Proteome of cornea from mice homozygous for a human TGFBI R124H transgene [1-413 of 827]

Whole corneas were taken from mice homozygous for a human TGFBI cDNA carrying the R124H mutation, inserted into the first exon of the mouse Tgfbi gene. The R124H change in TGFBIp causes granular corneal dystrophy type 2 in people, in which the protein forms deposits in the corneal stroma; no deposits were seen in these corneas. Tissue was cleaved with cyanogen bromide and trypsin before label-free LC-MS/MS, with searches against both the mouse proteome and the human mutant TGFBIp sequence.

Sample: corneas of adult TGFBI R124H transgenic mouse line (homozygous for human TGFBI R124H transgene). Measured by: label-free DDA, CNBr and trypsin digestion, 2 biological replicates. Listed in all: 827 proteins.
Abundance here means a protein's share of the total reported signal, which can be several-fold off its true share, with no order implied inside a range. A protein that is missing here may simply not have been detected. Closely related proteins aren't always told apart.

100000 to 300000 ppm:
Gene name	Accession	Protein name
Col6a3	E9PWQ3	Collagen alpha-3(VI) chain

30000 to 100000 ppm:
Gene	Accession	Protein name
Aldh3a1	P47739	Aldehyde dehydrogenase, dimeric NADP-preferring
Col12a1	Q60847	Collagen alpha-1(XII) chain
Col6a1	Q04857	Collagen alpha-1(VI) chain
Col6a2	Q02788	Collagen alpha-2(VI) chain
Krt12	Q64291	Keratin, type I cytoskeletal 12
Krt5	Q922U2	Keratin, type II cytoskeletal 5
Tkt	P40142	Transketolase

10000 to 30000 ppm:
Gene	Accession	Protein
A2m	Q6GQT1	Alpha-2-macroglobulin-P
Actg1/Actb	P63260	Actin, cytoplasmic 2
Alb	P07724	Albumin
Col1a1	P11087	Collagen alpha-1(I) chain
Col1a2	Q01149	Collagen alpha-2(I) chain
Dcn	P28654	Decorin
H2ac20/Hist2h2aa1/Hist1h2ap/…	Q64523	Histone H2A type 2-C
H4c1	P62806	Histone H4
Hist1h2bp/H2bc12/H2bc4/…	Q8CGP2	Histone H2B type 1-P
Kera	O35367	Keratocan
Lum	P51885	Lumican

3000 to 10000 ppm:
Gene	Accession	Protein	Matched species
Actn4	P57780	Alpha-actinin-4	Mus musculus
Ahnak	E9Q616	AHNAK nucleoprotein	Mus musculus
Anxa2	P07356	Annexin A2	Mus musculus
Bgn	P28653	Biglycan	Mus musculus
Col4a1	P02463	Collagen alpha-1(IV) chain	Mus musculus
Dsp	E9Q557	Desmoplakin	Mus musculus
Eef1a1/Eef1a2	P10126	Elongation factor 1-alpha 1	Mus musculus
Gsta4	P24472	Glutathione S-transferase A4	Mus musculus
Gsto1	O09131	Glutathione S-transferase omega-1	Mus musculus
H3c2	P84228	Histone H3.2	Mus musculus
Hba	P01942	Hemoglobin subunit alpha	Mus musculus
Hbb-b1	P02088	Hemoglobin subunit beta-1	Mus musculus
Hspg2	Q05793	Basement membrane-specific heparan sulfate proteoglycan core protein	Mus musculus
Krt15	Q61414	Keratin, type I cytoskeletal 15	Mus musculus
Krt6b	Q9Z331	Keratin, type II cytoskeletal 6B	Mus musculus
Ogn	Q62000	Mimecan	Mus musculus
Prdx6	O08709	Peroxiredoxin-6	Mus musculus
Tgfbi	P82198	Transforming growth factor-beta-induced protein ig-h3	Mus musculus
TGFBI	Q15582	Transforming growth factor-beta-induced protein ig-h3	Homo sapiens
Tuba1c/Tuba8	P68373	Tubulin alpha-1C chain	Mus musculus
Vim	P20152	Vimentin	Mus musculus

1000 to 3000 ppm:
Gene	Protein id	Description
Adh1	P00329	Alcohol dehydrogenase 1
Adh7	Q64437	All-trans-retinol dehydrogenase [NAD(+)] ADH7
Anxa1	P10107	Annexin A1
Anxa5	P48036	Annexin A5
Atp5f1a	Q03265	ATP synthase F(1) complex subunit alpha, mitochondrial
Atp5f1b	P56480	ATP synthase F(1) complex catalytic subunit beta, mitochondrial
Col4a2	P08122	Collagen alpha-2(IV) chain
Col5a1	O88207	Collagen alpha-1(V) chain
Cryba1	P02525	Beta-crystallin A1
Crybb2	P62696	Beta-crystallin B2
Crygb	P04344	Gamma-crystallin B
Cse1l	Q9ERK4	Exportin-2
Dpt	Q9QZZ6	Dermatopontin
Eef2	P58252	Elongation factor 2
Eno1	P17182	Alpha-enolase
Evpl	Q9D952	Envoplakin
Fbn1	Q61554	Fibrillin-1
Fmod	P50608	Fibromodulin
Gapdh	P16858	Glyceraldehyde-3-phosphate dehydrogenase
H1-2/H1-3	P15864	Histone H1.2
Hsp90ab1	P11499	Heat shock protein HSP 90-beta
Hspa1a/Hspa1b	Q61696	Heat shock 70 kDa protein 1A
Hspb1	P14602	Heat shock protein beta-1
Itgb4	A2A863	Integrin beta-4
Jup	Q02257	Junction plakoglobin
Krt14	Q61781	Keratin, type I cytoskeletal 14
Krt6a	P50446	Keratin, type II cytoskeletal 6A
Ldha	P06151	L-lactate dehydrogenase A chain
Lmna	P48678	Prelamin-A/C
Macroh2a1	Q9QZQ8	Core histone macro-H2A.1
Myh9	Q8VDD5	Myosin-9
Pkm	P52480	Pyruvate kinase PKM
Plec	Q9QXS1	Plectin
Ppia	P17742	Peptidyl-prolyl cis-trans isomerase A
Ppl	Q9R269	Periplakin
Prdx5	P99029	Peroxiredoxin-5, mitochondrial
Prelp	Q9JK53	Prolargin
S100a10	P08207	Protein S100-A10
Sfn	O70456	14-3-3 protein sigma
Slc25a3	Q8VEM8	Solute carrier family 25 member 3
Slc25a4	P48962	ADP/ATP translocase 1
Tf	Q921I1	Serotransferrin
Thbs4	Q9Z1T2	Thrombospondin-4
Tubb5	P99024	Tubulin beta-5 chain
Uba52/Rps27a/Ubb/…	P62984	Ubiquitin-ribosomal protein eL40 fusion protein

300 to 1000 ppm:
Gene	Protein id	Name
Aebp1	Q640N1	Adipocyte enhancer-binding protein 1
Akr1b1	P45376	Aldo-keto reductase family 1 member B1
Aldh1a1	P24549	Aldehyde dehydrogenase 1A1
Aldoa	P05064	Fructose-bisphosphate aldolase A
Angptl7	Q8R1Q3	Angiopoietin-related protein 7
Anxa8	O35640	Annexin A8
Apoa1	Q00623	Apolipoprotein A-I
Aqp5	Q9WTY4	Aquaporin-5
Arf1/Arf3/Arf2	P84078	ADP-ribosylation factor 1
Atp1a1	Q8VDN2	Sodium/potassium-transporting ATPase subunit alpha-1
Ca3	P16015	Carbonic anhydrase 3
Calml3	Q9D6P8	Calmodulin-like protein 3
Capg	P24452	Macrophage-capping protein
Capn1	O35350	Calpain-1 catalytic subunit
Cbr2	P08074	Carbonyl reductase [NADPH] 2
Cct8	P42932	T-complex protein 1 subunit theta
Ces1d	Q8VCT4	Carboxylesterase 1D
Cltc	Q68FD5	Clathrin heavy chain 1
Col11a1	Q61245	Collagen alpha-1(XI) chain
Col4a3	Q9QZS0	Collagen alpha-3(IV) chain
Col4a4	Q9QZR9	Collagen alpha-4(IV) chain
Col7a1	Q63870	Collagen alpha-1(VII) chain
Cryab	P23927	Alpha-crystallin B chain
Cryba2	Q9JJV1	Beta-crystallin A2
Crybb1	Q9WVJ5	Beta-crystallin B1
Crygc	Q61597	Gamma-crystallin C
Crygd/Crygf/Cryge	P04342	Gamma-crystallin D
Crygs	O35486	Gamma-crystallin S
Cs	Q9CZU6	Citrate synthase, mitochondrial
Dstn	Q9R0P5	Destrin
Dync1h1	Q9JHU4	Cytoplasmic dynein 1 heavy chain 1
Efemp1	Q8BPB5	EGF-containing fibulin-like extracellular matrix protein 1
Eif4a1	P60843	Eukaryotic initiation factor 4A-I
Eif5a	P63242	Eukaryotic translation initiation factor 5A-1
Ephx1	Q9D379	Epoxide hydrolase 1
Ezr	P26040	Ezrin
Fbln1	Q08879	Fibulin-1
Fbln5	Q9WVH9	Fibulin-5
Fn1	P11276	Fibronectin
G6pdx	Q00612	Glucose-6-phosphate 1-dehydrogenase X
Gdi2	Q61598	Rab GDP dissociation inhibitor beta
Gm6793	B2RXM2	Heterogeneous nuclear ribonucleoprotein A3
Gsn	P13020	Gelsolin
Gsta3	P30115	Glutathione S-transferase A3
Gstm1	P10649	Glutathione S-transferase Mu 1
Gyg1	Q9R062	Glycogenin-1
H1-0	P10922	Histone H1.0
H1-5	P43276	Histone H1.5
Hnrnpa2b1	O88569	Heterogeneous nuclear ribonucleoproteins A2/B1
Hnrnpu	Q8VEK3	Heterogeneous nuclear ribonucleoprotein U
Hsp90aa1	P07901	Heat shock protein HSP 90-alpha
Hsp90b1	P08113	Endoplasmin
Hspa5	P20029	Endoplasmic reticulum chaperone BiP
Hspa8	P63017	Heat shock cognate 71 kDa protein
Iqgap1	Q9JKF1	Ras GTPase-activating-like protein IQGAP1
Krt13	P08730	Keratin, type I cytoskeletal 13
Lama3	Q61789	Laminin subunit alpha-3
Lama5	Q61001	Laminin subunit alpha-5
Lamb2	Q61292	Laminin subunit beta-2
Lamc1	P02468	Laminin subunit gamma-1
Lgals3	P16110	Galectin-3
Lmnb1	P14733	Lamin-B1
Mamdc2	Q8CG85	MAM domain-containing protein 2
Mdh1	P14152	Malate dehydrogenase, cytoplasmic
Mdh2	P08249	Malate dehydrogenase, mitochondrial
Mif	P34884	Macrophage migration inhibitory factor
Myh14	Q6URW6	Myosin-14
Myl6	Q60605	Myosin light polypeptide 6
Ncl	P09405	Nucleolin
Nid1	P10493	Nidogen-1
Nme2	Q01768	Nucleoside diphosphate kinase B
P4hb	P09103	Protein disulfide-isomerase
Pdia3	P27773	Protein disulfide-isomerase A3
Pfn1	P62962	Profilin-1
Pgam1	Q9DBJ1	Phosphoglycerate mutase 1
Pgk1	P09411	Phosphoglycerate kinase 1
Pkp1	P97350	Plakophilin-1
Prdx1	P35700	Peroxiredoxin-1
Prdx2	Q61171	Peroxiredoxin-2
Psme1	P97371	Proteasome activator complex subunit 1
Ptbp1	P17225	Polypyrimidine tract-binding protein 1
Ptgr1	Q91YR9	Prostaglandin reductase 1
Rnh1	Q91VI7	Ribonuclease inhibitor
Rpl14	Q9CR57	Large ribosomal subunit protein eL14
Rpl15	Q9CZM2	Large ribosomal subunit protein eL15
Rpl18	P35980	Large ribosomal subunit protein eL18
Rpl4	Q9D8E6	Large ribosomal subunit protein uL4
Rpl6	P47911	Large ribosomal subunit protein eL6
Rpl7a	P12970	Large ribosomal subunit protein eL8
Rplp2	P99027	Large ribosomal subunit protein P2
Rps16	P14131	Small ribosomal subunit protein uS9
Rps19	Q9CZX8	Small ribosomal subunit protein eS19
Rps2	P25444	Small ribosomal subunit protein uS5
Rps20	P60867	Small ribosomal subunit protein uS10
Rps25	P62852	Small ribosomal subunit protein eS25
Rps3	P62908	Small ribosomal subunit protein uS3
Rps4x	P62702	Small ribosomal subunit protein eS4
Rps6ka3/Rps6ka2	P18654	Ribosomal protein S6 kinase alpha-3
Rps7	P62082	Small ribosomal subunit protein eS7
Rps8	P62242	Small ribosomal subunit protein eS8
Rps9	Q6ZWN5	Small ribosomal subunit protein uS4
Rpsa	P14206	Small ribosomal subunit protein uS2
S100a16	Q9D708	Protein S100-A16
Serbp1	Q9CY58	SERPINE1 mRNA-binding protein 1
Serpina1a	P07758	Alpha-1-antitrypsin 1-1
Serpina3k	P07759	Serine protease inhibitor A3K
Serpinb5	P70124	Serpin B5
Serpinf1	P97298	Pigment epithelium-derived factor
Slc25a5	P51881	ADP/ATP translocase 2
Sod1	P08228	Superoxide dismutase [Cu-Zn]
Sptan1	P16546	Spectrin alpha chain, non-erythrocytic 1
Srpx	Q9R0M3	Sushi-repeat-containing protein SRPX
Stfa1	P35175	Stefin-1
Taldo1	Q93092	Transaldolase
Tgm2	P21981	Protein-glutamine gamma-glutamyltransferase 2
Tpi1	P17751	Triosephosphate isomerase
Trim29	Q8R2Q0	Tripartite motif-containing protein 29
Txn	P10639	Thioredoxin
Uaca	Q8CGB3	Uveal autoantigen with coiled-coil domains and ankyrin repeats
Uba1	Q02053	Ubiquitin-like modifier-activating enzyme 1
Vcp	Q01853	Transitional endoplasmic reticulum ATPase
Vdac1	Q60932	Non-selective voltage-gated ion channel VDAC1
Ywhab	Q9CQV8	14-3-3 protein beta/alpha
Ywhae	P62259	14-3-3 protein epsilon
Ywhaz	P63101	14-3-3 protein zeta/delta

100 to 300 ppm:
Gene	Protein id	Name
Acaa2	Q8BWT1	3-ketoacyl-CoA thiolase, mitochondrial
Acly	Q91V92	ATP-citrate synthase
Aco2	Q99KI0	Aconitate hydratase, mitochondrial
Acta1/Actc1/Acta2/…	P68134	Actin, alpha skeletal muscle
Actr3	Q99JY9	Actin-related protein 3
Akr1b7	P21300	Aldo-keto reductase family 1 member B7
Aldh2	P47738	Aldehyde dehydrogenase, mitochondrial
Aldoc	P05063	Fructose-bisphosphate aldolase C
Anp32a	O35381	Acidic leucine-rich nuclear phosphoprotein 32 family member A
Anxa6	P14824	Annexin A6
Anxa7	Q07076	Annexin A7
Apob	E9Q414	Apolipoprotein B-100
Apoe	P08226	Apolipoprotein E
Aqp3	Q8R2N1	Aquaporin-3
Arhgap1	Q5FWK3	Rho GTPase-activating protein 1
Arpc2	Q9CVB6	Actin-related protein 2/3 complex subunit 2
Arpc4	P59999	Actin-related protein 2/3 complex subunit 4
Aspn	Q99MQ4	Asporin
Asprv1	Q09PK2	Retroviral-like aspartic protease 1
Ass1	P16460	Argininosuccinate synthase
Atox1	O08997	Copper transport protein ATOX1
Atp5f1c	Q91VR2	ATP synthase F(1) complex subunit gamma, mitochondrial
Atp5pb	Q9CQQ7	ATP synthase peripheral stalk subunit b, mitochondrial
Bfsp2	Q6NVD9	Phakinin
C3	P01027	Complement C3
Calm3/Calm2/Calm1	P0DP28	Calmodulin-3
Calr	P14211	Calreticulin
Cand1	Q6ZQ38	Cullin-associated NEDD8-dissociated protein 1
Cap1	P40124	Adenylyl cyclase-associated protein 1
Capn2	O08529	Calpain-2 catalytic subunit
Capns1	O88456	Calpain small subunit 1
Cct3	P80318	T-complex protein 1 subunit gamma
Cct4	P80315	T-complex protein 1 subunit delta
Cct6a	P80317	T-complex protein 1 subunit zeta
Cct7	P80313	T-complex protein 1 subunit eta
Cd9	P40240	CD9 antigen
Ces1c	P23953	Carboxylesterase 1C
Ckap4	Q8BMK4	Cytoskeleton-associated protein 4
Ckmt1	P30275	Creatine kinase U-type, mitochondrial
Clic1	Q9Z1Q5	Chloride intracellular channel protein 1
Clu	Q06890	Clusterin
Cmpk1	Q9DBP5	UMP-CMP kinase
Col14a1	Q80X19	Collagen alpha-1(XIV) chain
Col18a1	P39061	Collagen alpha-1(XVIII) chain
Col8a1	Q00780	Collagen alpha-1(VIII) chain
Coro1c	Q9WUM4	Coronin-1C
Cotl1	Q9CQI6	Coactosin-like protein
Cpne3	Q8BT60	Copine-3
Cryba4	Q9JJV0	Beta-crystallin A4
Crybb3	Q9JJU9	Beta-crystallin B3
Ctnna1	P26231	Catenin alpha-1
Ctsd	P18242	Cathepsin D
Dars1	Q922B2	Aspartate--tRNA ligase, cytoplasmic
Dctn2	Q99KJ8	Dynactin subunit 2
Ddx39b/Ddx39a	Q9Z1N5	Spliceosome RNA helicase Ddx39b
Ddx3x/D1Pas1/Ddx3y	Q62167	ATP-dependent RNA helicase DDX3X
Eef1b	O70251	Elongation factor 1-beta
Eef1g	Q9D8N0	Elongation factor 1-gamma
Ehd2	Q8BH64	EH domain-containing protein 2
Emilin1	Q99K41	EMILIN-1
Eppk1	Q8R0W0	Epiplakin
Erich5	Q8K0S2	Glutamate-rich protein 5
Erlin2	Q8BFZ9	Erlin-2
Etfa	Q99LC5	Electron transfer flavoprotein subunit alpha, mitochondrial
Fabp5	Q05816	Fatty acid-binding protein 5
Fasn	P19096	Fatty acid synthase
Fdps	Q920E5	Farnesyl pyrophosphate synthase
Flna	Q8BTM8	Filamin-A
Ganab	Q8BHN3	Neutral alpha-glucosidase AB
Gc	P21614	Vitamin D-binding protein
Gnb1/Gnb2/Gnb3	P62874	Guanine nucleotide-binding protein G(I)/G(S)/G(T) subunit beta-1
Got2	P05202	Aspartate aminotransferase, mitochondrial
Gpd1l	Q3ULJ0	Glycerol-3-phosphate dehydrogenase 1-like protein
Gpi	P06745	Glucose-6-phosphate isomerase
Gpx1	P11352	Glutathione peroxidase 1
Gsta1	P13745	Glutathione S-transferase A1
H1-4	P43274	Histone H1.4
H2az2/H2az1	Q3THW5	Histone H2A.V
Hmgb1	P63158	High mobility group protein B1
Hmgcs2	P54869	Hydroxymethylglutaryl-CoA synthase, mitochondrial
Hnrnpa1	P49312	Heterogeneous nuclear ribonucleoprotein A1
Hnrnpab	Q99020	Heterogeneous nuclear ribonucleoprotein A/B
Hnrnpd	Q60668	Heterogeneous nuclear ribonucleoprotein D0
Hnrnpf	Q9Z2X1	Heterogeneous nuclear ribonucleoprotein F
Hnrnpk	P61979	Heterogeneous nuclear ribonucleoprotein K
Hnrnpl	Q8R081	Heterogeneous nuclear ribonucleoprotein L
Hpx	Q91X72	Hemopexin
Hspe1	Q64433	10 kDa heat shock protein, mitochondrial
Idh1	O88844	Isocitrate dehydrogenase [NADP] cytoplasmic
Ighg2b	P01867	Immunoglobulin heavy constant gamma 2B
Igkc	P01837	Immunoglobulin kappa constant
Itih2	Q61703	Inter-alpha-trypsin inhibitor heavy chain H2
Kpnb1	P70168	Importin subunit beta-1
Krt19	P19001	Keratin, type I cytoskeletal 19
Krt4	P07744	Keratin, type II cytoskeletal 4
Krt7	Q9DCV7	Keratin, type II cytoskeletal 7
Lama1	P19137	Laminin subunit alpha-1
Lama2	Q60675	Laminin subunit alpha-2
Lamb1	P02469	Laminin subunit beta-1
Lamb3	Q61087	Laminin subunit beta-3
Lamp2	P17047	Lysosome-associated membrane glycoprotein 2
Lgals1	P16045	Galectin-1
Mthfd1	Q922D8	C-1-tetrahydrofolate synthase, cytoplasmic
Muc4	Q8JZM8	Mucin-4
Mug1/Mug2	P28665	Murinoglobulin-1
Myl12b/Myl9	Q3THE2	Myosin regulatory light chain 12B
Naca	Q60817	Nascent polypeptide-associated complex subunit alpha
Nccrp1	G3X9C2	F-box only protein 50
Niban2	Q8R1F1	Protein Niban 2
Nid2	O88322	Nidogen-2
Npepps	Q11011	Puromycin-sensitive aminopeptidase
Oat	P29758	Ornithine aminotransferase, mitochondrial
Olfml3	Q8BK62	Olfactomedin-like protein 3
Pabpc1	P29341	Polyadenylate-binding protein 1
Park7	Q99LX0	Parkinson disease protein 7 homolog
Pcbp1	P60335	Poly(rC)-binding protein 1
Pdcd6ip	Q9WU78	Programmed cell death 6-interacting protein
Pdlim1	O70400	PDZ and LIM domain protein 1
Pdlim5	Q8CI51	PDZ and LIM domain protein 5
Pebp1	P70296	Phosphatidylethanolamine-binding protein 1
Pgd	Q9DCD0	6-phosphogluconate dehydrogenase, decarboxylating
Phgdh	Q61753	D-3-phosphoglycerate dehydrogenase
Pkp3	Q9QY23	Plakophilin-3
Pls3	Q99K51	Plastin-3
Postn	Q62009	Periostin
Ppa1	Q9D819	Inorganic pyrophosphatase
Ppib	P24369	Peptidyl-prolyl cis-trans isomerase B
Ppp2r1a	Q76MZ3	Serine/threonine-protein phosphatase 2A 65 kDa regulatory subunit A alpha isoform
Psat1	Q99K85	Phosphoserine aminotransferase
Psma1	Q9R1P4	Proteasome subunit alpha type-1
Psma6	Q9QUM9	Proteasome subunit alpha type-6
Psmd13	Q9WVJ2	26S proteasome non-ATPase regulatory subunit 13
Psme2	P97372	Proteasome activator complex subunit 2
Ptbp3	Q8BHD7	Polypyrimidine tract-binding protein 3
Pygl	Q9ET01	Glycogen phosphorylase, liver form
Rab10	P61027	Ras-related protein Rab-10
Rab11b/Rab11a	P46638	Ras-related protein Rab-11B
Rab1b	Q9D1G1	Ras-related protein Rab-1B
Rac2/Rac1/Rac3	Q05144	Ras-related C3 botulinum toxin substrate 2
Ran	P62827	GTP-binding nuclear protein Ran
Rbm3	O89086	RNA-binding protein 3
Rbp1	Q00915	Retinol-binding protein 1
Rbp2	Q08652	Retinol-binding protein 2
Rpl10/Rpl10l	Q6ZWV3	Large ribosomal subunit protein uL16
Rpl10a	P53026	Large ribosomal subunit protein uL1
Rpl11	Q9CXW4	Large ribosomal subunit protein uL5
Rpl12	P35979	Large ribosomal subunit protein uL11
Rpl13	P47963	Large ribosomal subunit protein eL13
Rpl17	Q9CPR4	Large ribosomal subunit protein uL22
Rpl19	P84099	Large ribosomal subunit protein eL19
Rpl23a	P62751	Large ribosomal subunit protein uL23
Rpl26	P61255	Large ribosomal subunit protein uL24
Rpl27	P61358	Large ribosomal subunit protein eL27
Rpl29	P47915	Large ribosomal subunit protein eL29
Rpl3	P27659	Large ribosomal subunit protein uL3
Rpl30	P62889	Large ribosomal subunit protein eL30
Rpl31	P62900	Large ribosomal subunit protein eL31
Rpl5	P47962	Large ribosomal subunit protein uL18
Rpl7	P14148	Large ribosomal subunit protein uL30
Rpl8	P62918	Large ribosomal subunit protein uL2
Rpl9	P51410	Large ribosomal subunit protein uL6
Rplp0	P14869	Large ribosomal subunit protein uL10
Rps10	P63325	Small ribosomal subunit protein eS10
Rps11	P62281	Small ribosomal subunit protein uS17
Rps12	P63323	Small ribosomal subunit protein eS12
Rps13	P62301	Small ribosomal subunit protein uS15
Rps14	P62264	Small ribosomal subunit protein uS11
Rps15a	P62245	Small ribosomal subunit protein uS8
Rps18	P62270	Small ribosomal subunit protein uS13
Rps23	P62267	Small ribosomal subunit protein uS12
Rps24	P62849	Small ribosomal subunit protein eS24
Rps26	P62855	Small ribosomal subunit protein eS26
Rps3a	P97351	Small ribosomal subunit protein eS1
Rps5	P97461	Small ribosomal subunit protein uS7
Rps6	P62754	Small ribosomal subunit protein eS6
S100a14	Q9D2Q8	Protein S100-A14
Scin	Q60604	Scinderin
Serpina1d	Q00897	Alpha-1-antitrypsin 1-4
Serpinh1	P19324	Serpin H1
Sfpq	Q8VIJ6	Splicing factor, proline- and glutamine-rich
Sptbn1	Q62261	Spectrin beta chain, non-erythrocytic 1
Sptbn2	Q68FG2	Spectrin beta chain
Srsf3	P84104	Serine/arginine-rich splicing factor 3
Tacstd2	Q8BGV3	Tumor-associated calcium signal transducer 2
Tcp1	P11983	T-complex protein 1 subunit alpha
Tnc	Q80YX1	Tenascin
Tpd52	Q62393	Tumor protein D52
Tpm3	D3Z6I8	Tropomyosin 3, gamma
Tpt1	P63028	Translationally-controlled tumor protein
Ttr	P07309	Transthyretin
Tubb4b/Tubb4a	P68372	Tubulin beta-4B chain
Txndc17	Q9CQM5	Thioredoxin domain-containing protein 17
Ube2n	P61089	Ubiquitin-conjugating enzyme E2 N
Upk1b	Q9Z2C6	Uroplakin-1b
Urah	Q9CRB3	5-hydroxyisourate hydrolase
Vat1	Q62465	Synaptic vesicle membrane protein VAT-1 homolog
Vdac2	Q60930	Non-selective voltage-gated ion channel VDAC2
Vps35	Q9EQH3	Vacuolar protein sorting-associated protein 35
Vwa5a	Q99KC8	von Willebrand factor A domain-containing protein 5A
Wdr1	O88342	WD repeat-containing protein 1
Ybx3/Ybx1/Ybx2	Q9JKB3	Y-box-binding protein 3
Ywhag	P61982	14-3-3 protein gamma
Ywhaq	P68254	14-3-3 protein theta

The human R124H TGFBIp is detected among the more abundant proteins, next to a row assigned to the mouse protein; because the two sequences are highly similar, shared peptides may make that split uncertain. As in normal cornea, stromal collagens and proteoglycans, transketolase, ALDH3A1 and keratin K12 dominate. Haemoglobin and albumin indicate some blood and plasma in the dissected tissue.